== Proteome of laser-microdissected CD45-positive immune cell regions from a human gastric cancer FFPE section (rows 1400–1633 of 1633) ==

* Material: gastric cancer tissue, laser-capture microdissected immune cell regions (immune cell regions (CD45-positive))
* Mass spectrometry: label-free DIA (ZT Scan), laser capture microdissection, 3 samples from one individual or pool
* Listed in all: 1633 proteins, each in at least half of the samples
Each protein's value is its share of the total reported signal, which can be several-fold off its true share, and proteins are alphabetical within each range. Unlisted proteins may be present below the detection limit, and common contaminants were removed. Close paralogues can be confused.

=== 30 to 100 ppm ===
* AEBP1
* AGR2
* ALDH18A1
* ALG1
* BPNT1
* C1QC
* CD59
* CFH
* CHTOP
* COL12A1
* COMT
* CP
* CREG1
* DCTN1
* DMBT1
* EHD2
* EIF4H
* ERO1A
* F13A1
* FAH
* FBP1
* FKBP9
* GBE1
* GOLT1B
* GREM1
* HNRNPUL1
* HUWE1
* LGALS3BP
* LOXL1
* LRRC59
* LUC7L2
* MARCKSL1
* MARS1
* MGST3
* MRPS23
* MYL9
* MYO1B
* NAPRT
* NCBP1
* NUP205
* OAS3
* PIGR
* PPME1
* PTK7
* RAB3GAP2
* RBM8A
* RHOT2
* S100P
* SAE1
* SEC61B
* SERBP1
* SERPINF1
* SLC4A1
* SNX6
* SRSF10
* SUPT16H
* SYNPO2
* TARS1
* THSD4
* TOM1
* TUBB2B
* WDFY4
* ZAP70
* ZG16B

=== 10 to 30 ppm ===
* ABHD11
* ACP2
* ACSL1
* ADPRS
* AGL
* AGPS
* AGRN
* AK1
* APOL2
* ARAP1
* ARHGAP9
* B4GALT1
* BID
* BIN2
* BPIFB1
* BROX
* C1S
* C4BPA
* C7
* C8orf82
* CAMP
* CAVIN3
* CBX3
* CHD3
* CKB
* CNFN
* CNOT3
* COMMD3
* CRNN
* CSRP2
* CTSA
* CUL2
* CYB5B
* CYGB
* CYP27A1
* DBN1
* DDI2
* DDX18
* DMKN
* DRAP1
* DYNC1I2
* DYNC1LI2
* EPS15
* EVPL
* EXOSC2
* FBN2
* FHL1
* FKBP10
* FKBP4
* FLNC
* GAA
* GALE
* GBA1
* GBF1
* GDPD3
* GLB1
* GLYR1
* GOLM1
* GPS1
* GUSB
* HK3
* HMCN1
* HRG
* HSD17B12
* HSPB6
* IGLV3-25
* IMPA2
* ITGB1
* ITIH1
* KANK2
* KLK5
* KRT7
* LACTB2
* LGALS4
* LMCD1
* LPCAT1
* LRP1
* LRRC15
* LTBP3
* MANF
* MAP1B
* MCCC2
* MCM7
* MFSD10
* MOXD1
* MRPS34
* MUC5B
* MYBBP1A
* MYLK
* MYO1F
* MYO6
* MYOF
* NADK2
* NARS2
* NEU2
* NIBAN2
* NPC1
* NPNT
* NUDC
* OSBPL7
* PBXIP1
* PDLIM3
* PEX11B
* PLD3
* PLS1
* PLS3
* PMPCB
* PODN
* POLR2H
* PPIH
* PPL
* PSMB5
* PSMD9
* PTGFRN
* PYCR1
* RANBP3
* RBM10
* REXO2
* RIPOR2
* RPL32
* SAFB2
* SCP2
* SCPEP1
* SDR9C7
* SEC61A1
* SERPINB7
* SERPIND1
* SGCD
* SLC35A4
* SLMAP
* SMTN
* SPR
* SRPRB
* STAB1
* STAU1
* STS
* STX12
* SYNE1
* TBL1XR1
* TINAGL1
* TMEM63A
* TNC
* TNKS1BP1
* TNS1
* TOP1
* TPD52
* TSNAX
* TST
* TTC38
* UNC45A
* USP7
* UTRN
* VAPA
* VAPB
* XPNPEP1

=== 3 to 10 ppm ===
* AMY1B/AMY1C/AMY1A
* ARFGAP2
* BAG2
* CDA
* CST6
* GMPPA
* LY6D
* MRC2
* NEDD4L
* PSAPL1
* PTPMT1
* SNRPB2
* SORBS1
* VWF
* YBX1